Dag1 (Dystroglycan 1), Mus musculus (entries 1 to 184 of 368)

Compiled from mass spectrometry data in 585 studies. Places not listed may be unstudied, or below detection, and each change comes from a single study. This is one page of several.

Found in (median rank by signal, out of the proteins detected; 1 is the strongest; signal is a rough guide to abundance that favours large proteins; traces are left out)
* cerebral microvessels — rank 50 of 2300 (1 study)
* peripheral nerve — rank 150 of 2900 (1 study)
* amniotic fluid — rank 83 of 530 (1 study)
* sciatic nerve — rank 280 of 5500 (6 studies, 140 to 350)
* kidney glomerulus — rank 380 of 8800 (1 study)
* seminal vesicle fluid — rank 94 of 530 (2 studies, 83 to 110)
* glomeruli — rank 450 of 9700 (1 study)
* cerebrospinal fluid — rank 200 of 1100 (7 studies, 140 to 520)
* podocytes — rank 470 of 5500 (2 studies, 370 to 570)
* thoracic aorta — rank 600 of 7900 (1 study)
* subcutaneous adipose tissue — rank 570 of 6200 (2 studies, 540 to 600)
* dorsal root ganglion — rank 680 of 7900 (3 studies, 510 to 710)
* superior mesenteric artery — rank 380 of 2400 (1 study)
* visceral adipose tissue — rank 620 of 6300 (2 studies, 550 to 680)
* extensor digitorum longus muscle — rank 480 of 3400 (2 studies, 440 to 520)
* flexor digitorum brevis muscle — rank 360 of 1700 (1 study)
* cardiomyocytes — rank 730 of 5500 (3 studies, 350 to 840)
* soleus muscle — rank 690 of 4200 (7 studies, 260 to 1500)
* aorta — rank 560 of 2800 (6 studies, 320 to 710)
* heart infarct border zone — rank 580 of 2900 (1 study)
* small mesenteric artery — rank 380 of 1100 (1 study)
* ascites — rank 440 of 1500 (2 studies, 360 to 510)
* granulosa cells — rank 660 of 3200 (1 study)
* muscle-tendon junction — rank 690 of 3400 (1 study)
* urine — rank 290 of 610 (3 studies, 110 to 800)
* hepatoma cells — rank 1100 of 8600 (1 study)
* quadriceps muscle — rank 670 of 3100 (3 studies, 440 to 1500)
* epididymal white adipose tissue — rank 890 of 5500 (4 studies, 690 to 1200)
* tear fluid — rank 440 of 1300 (2 studies, 260 to 620)
* heart — rank 720 of 3400 (35 studies, middle half 570 to 890)
* aortic root — rank 610 of 2400 (1 study)
* gonadal white adipocytes — rank 1100 of 7600 (1 study)
* renal proximal tubule cells — rank 560 of 2000 (1 study)
* pancreatic cancer cells — rank 1100 of 7100 (1 study)
* right ventricle — rank 930 of 4800 (4 studies, 790 to 1500)
* lung — rank 960 of 5000 (21 studies, middle half 830 to 1200)
* aortic arch — rank 600 of 1900 (2 studies, 600 to 610)
* left ventricle — rank 940 of 4700 (6 studies, 720 to 2100)
* blood serum — rank 400 of 840 (3 studies, 270 to 580)
* tendon — rank 760 of 3000 (2 studies, 680 to 840)
* heart left ventricle — rank 750 of 2900 (7 studies, 490 to 2000)
* skeletal muscle fibers — rank 550 of 1500 (3 studies, 220 to 870)
* skeletal muscle — rank 820 of 3200 (17 studies, middle half 570 to 950)
* right atrium — rank 1100 of 5500 (2 studies, 720 to 1500)
* blood plasma — rank 540 of 1200 (4 studies, 300 to 760)
* colon epithelium (Mus musculus with Citrobacter rodentium) — rank 1300 of 6300 (1 study)
* ovary — rank 1300 of 6900 (2 studies, 970 to 1700)
* subcutaneous white adipose tissue — rank 1200 of 6100 (3 studies, 1100 to 1900)
* pancreas — rank 1300 of 7000 (3 studies, 1300 to 1400)
* left atrium — rank 1200 of 5300 (2 studies, 710 to 1700)
* diaphragm — rank 1300 of 6100 (1 study)
* cortex — rank 1300 of 6700 (1 study)
* intestine — rank 1300 of 6000 (4 studies, 1200 to 1800)
* circle of Willis — rank 1000 of 4000 (1 study)
* muscle — rank 980 of 3500 (2 studies, 860 to 1100)
* gonadal adipose tissue — rank 1300 of 6400 (1 study)
* mesangial cells — rank 990 of 3500 (1 study)
* C2C12 myotubes — rank 1000 of 3800 (3 studies, 1000 to 1300)
* lung fibroblasts — rank 1500 of 7100 (1 study)
* cortico-hippocampal neurons — rank 1100 of 3800 (1 study)
* brown adipose tissue — rank 1100 of 3800 (12 studies, middle half 840 to 1300)
* jejunum — rank 1600 of 7600 (2 studies, 1100 to 2100)
* reprogrammed hepatocytes — rank 1100 of 3800 (1 study)
* brainstem — rank 1300 of 5000 (2 studies, 780 to 1800)
* submandibular gland — rank 1100 of 3900 (1 study)
* stomach — rank 1600 of 7700 (3 studies, 1500 to 1700)
* hippocampal neurons — rank 1600 of 7300 (2 studies, 1300 to 1900)
* large intestine — rank 1600 of 7300 (1 study)
* middle cerebral artery — rank 620 of 1100 (1 study)
* bone marrow stromal cells — rank 540 of 800 (1 study)
* astrocytes — rank 1600 of 6800 (2 studies, 360 to 2800)
* sublingual gland — rank 1200 of 3900 (1 study)
* GT1-7 cells — rank 1200 of 3700 (1 study)
* gastrocnemius muscle — rank 1100 of 3100 (6 studies, 290 to 1400)
* nucleus pulposus — rank 1300 of 4300 (1 study)
* glomerulus — rank 1300 of 4200 (5 studies, 510 to 1900)
* triceps brachii muscle — rank 900 of 2000 (1 study)
* rectus femoris muscle — rank 1100 of 2700 (1 study)
* LM3 cells — rank 1600 of 5800 (1 study)
* brain endothelial cells — rank 1400 of 4300 (5 studies, 1100 to 1600)
* cardiac outflow tract — rank 1700 of 6200 (1 study)
* saliva — rank 1100 of 2700 (1 study)
* CLU177 cells — rank 1400 of 4100 (1 study)
* lymph node fibroblastic reticular cells — rank 1100 of 2800 (1 study)
* ML-1 cells — rank 1800 of 7100 (1 study)
* intestinal crypts — rank 1300 of 3800 (2 studies, 1100 to 1600)
* muscle stem cells — rank 1600 of 5900 (2 studies, 960 to 2300)
* B16-F10 cells — rank 1900 of 7400 (1 study)
* ear dermis — rank 970 of 2000 (1 study)
* tenocytes — rank 1700 of 6200 (1 study)
* cortical neurons — rank 1800 of 6900 (3 studies, 940 to 2900)
* tibialis anterior muscle — rank 990 of 2000 (3 studies, 630 to 1000)
* EpH4 cells — rank 950 of 1800 (1 study)
* hypothalamus — rank 1800 of 6200 (6 studies, 1700 to 2500)
* mixed forebrain culture — rank 1300 of 3300 (1 study)
* back skin dermis — rank 1000 of 1900 (1 study)
* skin fibroblasts — rank 1700 of 5400 (1 study)
* hippocampal slice culture — rank 990 of 1800 (1 study)
* embryo head — rank 2000 of 7400 (1 study)
* fetal liver HSPCs — rank 1400 of 3800 (1 study)
* MEF cells — rank 1700 of 5100 (1 study)
* kidney — rank 1800 of 5800 (19 studies, middle half 1600 to 2000)
* pulmonary artery smooth muscle cells — rank 1100 of 2200 (1 study)
* proximal colon — rank 1900 of 5900 (1 study)
* colon — rank 1500 of 3700 (10 studies, middle half 1200 to 1600)
* distal colon — rank 1900 of 6000 (1 study)
* hepatocytes — rank 2000 of 6600 (3 studies, 950 to 2000)
* spinal cord — rank 1500 of 3400 (4 studies, 250 to 2300)
* pericytes — rank 1800 of 5000 (1 study)
* cortical cultures — rank 1600 of 4200 (1 study)
* paw skin — rank 2100 of 6900 (2 studies, 2000 to 2200)
* cecum — rank 1700 of 4200 (1 study)
* thalamus — rank 2400 of 8800 (1 study)
* cerebellum — rank 1800 of 4500 (10 studies, middle half 1500 to 2000)
* cerebral cortex — rank 2100 of 6300 (11 studies, middle half 2000 to 2400)
* calvarial osteoblasts — rank 1800 of 4800 (1 study)
* KPK cells — rank 1600 of 3700 (1 study)
* embryonic fibroblasts — rank 2100 of 6400 (21 studies, middle half 1900 to 2500)
* calvaria — rank 1800 of 4600 (1 study)
* mast cells — rank 2200 of 6600 (1 study)
* dentate gyrus — rank 1700 of 3800 (2 studies, 900 to 2400)
* KP-1 cells — rank 1600 of 3600 (1 study)
* NIH-3T3 cells — rank 2000 of 5300 (6 studies, 1500 to 2200)
* ventral tegmental area — rank 1100 of 1700 (1 study)
* lung tumor — rank 2000 of 5000 (2 studies, 1400 to 2500)
* forebrain — rank 2400 of 7600 (1 study)
* iKras PDAC cells — rank 2000 of 5100 (1 study)
* fibroblasts — rank 2200 of 6400 (2 studies, 1700 to 2800)
* pancreatic islets — rank 2400 of 7200 (4 studies, 2200 to 4300)
* bronchoalveolar lavage fluid — rank 1300 of 1900 (2 studies, 610 to 1900)
* frontal cortex — rank 2200 of 5400 (2 studies, 2100 to 2200)
* spleen — rank 2500 of 7000 (10 studies, middle half 1700 to 2800)
* glomerular endothelial cells — rank 1900 of 4000 (1 study)
* liver sinusoidal endothelial cells — rank 2400 of 6500 (1 study)
* olfactory bulb — rank 2100 of 5200 (2 studies, 1800 to 2400)
* kidney tubules — rank 2300 of 6100 (2 studies, 2200 to 2400)
* blastocyst — rank 2000 of 4400 (3 studies, 1600 to 4100)
* mammary xenograft tumor (Homo sapiens with Mus musculus) — rank 2700 of 8100 (1 study)
* striatum — rank 2400 of 6100 (6 studies, 2000 to 3200)
* liver — rank 2200 of 5200 (64 studies, middle half 1700 to 2600)
* small intestine — rank 2400 of 6000 (2 studies, 1800 to 2900)
* lung adenocarcinoma cells — rank 2300 of 5500 (1 study)
* ileum — rank 2400 of 6100 (1 study)
* brain — rank 2300 of 5700 (36 studies, middle half 1800 to 2500)
* adipose tissue — rank 2500 of 6500 (1 study)
* cortical cultures (Mus musculus with Human alphaherpesvirus 1) — rank 2000 of 4100 (1 study)
* neural retina — rank 2500 of 6200 (2 studies, 1900 to 3000)
* nucleus accumbens — rank 2300 of 5400 (1 study)
* hippocampus — rank 2200 of 5000 (27 studies, middle half 1900 to 2800)
* primary myoblasts — rank 2000 of 4100 (1 study)
* primary neurons — rank 3000 of 9200 (1 study)
* skin — rank 1700 of 2700 (3 studies, 1300 to 1900)
* pancreatic epithelial cells — rank 2400 of 5400 (1 study)
* neural stem cells — rank 2100 of 4000 (3 studies, 2000 to 3700)
* MIN6 cells — rank 3000 of 8300 (1 study)
* thymus — rank 3000 of 7900 (2 studies, 2300 to 3700)
* prefrontal cortex — rank 2700 of 6200 (3 studies, 2500 to 3200)
* corpus callosum — rank 2400 of 5100 (2 studies, 1700 to 3200)
* spinal cord neural stem cells — rank 2500 of 5400 (1 study)
* spinal cord stem cell cultures — rank 2400 of 4900 (1 study)
* colon epithelial cells — rank 2600 of 5800 (4 studies, 1600 to 3100)
* retina — rank 2500 of 5300 (6 studies, 900 to 4000)
* head — rank 2700 of 5800 (1 study)
* Pfa1 cells — rank 2300 of 4100 (1 study)
* mIMCD-3 cells — rank 2500 of 5100 (2 studies, 2400 to 2700)
* Y1 cells — rank 2100 of 3400 (1 study)
* testis — rank 3100 of 7800 (4 studies, 2100 to 4900)
* lens — rank 2000 of 3200 (1 study)
* Hepa 1-6 cells — rank 2900 of 6100 (2 studies, 500 to 5200)
* back skin — rank 2200 of 3600 (1 study)
* bEnd.3 cells — rank 2700 of 5300 (2 studies, 2300 to 3100)
* cortical thymic epithelial cells — rank 2000 of 2900 (1 study)
* embryonic stem cells — rank 2700 of 5200 (16 studies, middle half 2500 to 2900)
* cortical GFP-negative cells — rank 2600 of 4700 (1 study)
* kidney medullary cells — rank 2500 of 4200 (1 study)
* blood myeloid cells — rank 3000 of 6000 (1 study)
* bone marrow-derived macrophages — rank 3100 of 6300 (5 studies, 2300 to 4800)
* intestinal organoids — rank 2600 of 4600 (3 studies, 1500 to 3200)
* IMG microglial cells — rank 3400 of 7700 (2 studies, 1200 to 5600)
* cultured hippocampal neurons — rank 2600 of 4400 (1 study)
* cortical astrocytes — rank 2500 of 3900 (2 studies, 510 to 4400)
* neuroblastoma tumor — rank 3600 of 8200 (2 studies, 3000 to 4200)
* C2C12 cells — rank 3100 of 6100 (2 studies, 1800 to 4400)
* hippocampal CA pyramidal cell layer — rank 2500 of 3800 (1 study)